Title: Gallus gallus IMPA1 (Inositol-1-monophosphatase)

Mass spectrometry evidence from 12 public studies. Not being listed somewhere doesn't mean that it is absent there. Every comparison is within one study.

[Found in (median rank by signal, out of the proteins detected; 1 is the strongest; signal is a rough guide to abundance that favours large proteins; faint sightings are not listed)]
  brain	no. 930 of 6300 (1 study)
  liver	no. 690 of 3300 (2 studies, 480 to 890)
  DT40 cells	no. 930 of 5100 (2 studies, 900 to 960)
  chondrogenic micromass culture	no. 1100 of 5900 (1 study)
  embryonic fibroblasts	no. 840 of 2300 (1 study)
  skeletal muscle	no. 580 of 1000 (1 study)
  breast muscle	no. 760 of 1300 (1 study)
  bursa of Fabricius (Gallus gallus with Reticuloendotheliosis virus)	no. 1700 of 5600 (1 study)
  midbrain	no. 3700 of 5800 (1 study)

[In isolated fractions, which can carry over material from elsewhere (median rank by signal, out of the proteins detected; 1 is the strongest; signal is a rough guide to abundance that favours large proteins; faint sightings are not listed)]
  DT40 cells, chromatin	no. 1100 of 4200 (1 study)

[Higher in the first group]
  chondrogenic micromass cultures from chicken embryonic limb bud chondroprogenitor cells | day 15 vs day 1 of chondrogenic culture | 4.3-fold (n=3)
  chondrogenic micromass cultures from chicken embryonic limb bud chondroprogenitor cells | day 6 vs day 1 of chondrogenic culture | 2.5-fold (n=3)

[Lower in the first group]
  blood plasma of Ross 308 broiler chickens | resilient vs susceptible birds, 48 h after H7N1 HPAIV infection | 3.2-fold (n=2)

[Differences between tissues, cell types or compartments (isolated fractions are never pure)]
  Gallus gallus embryo cells | migrasomes (trypsin) vs cell body | 1.4-fold lower (n=2)